## BZW1 – eIF5-mimic protein 2 in Gallus gallus [Q5ZLT7]

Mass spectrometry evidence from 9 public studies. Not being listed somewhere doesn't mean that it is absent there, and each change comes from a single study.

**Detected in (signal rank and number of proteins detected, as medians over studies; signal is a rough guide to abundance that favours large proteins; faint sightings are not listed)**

- midbrain | rank 200 of 5800 (1 study)
- embryonic fibroblasts | rank 350 of 2300 (1 study)
- DF-1 cells | rank 390 of 2800 (1 study)
- DT40 cells | rank 570 of 5100 (2 studies, 450 to 690)
- brain | rank 940 of 6300 (1 study)
- DF-1 cells (Gallus gallus with Infectious bursal disease virus) | rank 660 of 2900 (1 study)
- liver | rank 1200 of 5300 (1 study)
- egg tooth | rank 840 of 1400 (1 study)
- upper beak epithelium | rank 920 of 1500 (1 study)
- bursa of Fabricius (Gallus gallus with Reticuloendotheliosis virus) | rank 2200 of 5600 (1 study)

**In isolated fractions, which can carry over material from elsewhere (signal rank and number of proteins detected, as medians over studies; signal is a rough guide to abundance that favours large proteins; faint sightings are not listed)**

- DT40 cells, chromatin | rank 620 of 4200 (1 study)